== Gossypium hirsutum 40S ribosomal protein S14-2 (LOC107932416) [A0A1U8LZC8] ==

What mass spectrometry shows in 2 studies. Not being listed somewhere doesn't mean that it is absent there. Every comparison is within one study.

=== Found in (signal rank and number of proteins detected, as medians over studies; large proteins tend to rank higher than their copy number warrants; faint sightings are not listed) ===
pollen, tetrad stage — no. 370 of 4400 (1 study)
pollen — no. 230 of 810 (1 study)
anther — no. 540 of 3100 (1 study)
mature pollen — no. 730 of 4400 (1 study)
pollen, uninucleate microspore stage — no. 760 of 4400 (1 study)
pollen, binucleate microspore stage — no. 880 of 4500 (1 study)
leaf — no. 720 of 3000 (1 study)